## ATP citrate synthase (LOC100795745) in Glycine max

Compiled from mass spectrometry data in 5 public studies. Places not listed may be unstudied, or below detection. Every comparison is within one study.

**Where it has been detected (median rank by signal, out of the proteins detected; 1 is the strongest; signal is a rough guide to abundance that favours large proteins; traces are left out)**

  root: rank 90 of 5500 (1 study)
  radicle: rank 160 of 3100 (1 study)
  leaf: rank 330 of 4500 (2 studies, 300 to 360)
  miso (microbial community with Glycine max): rank 360 of 1200 (1 study)
  tofu: rank 470 of 1300 (1 study)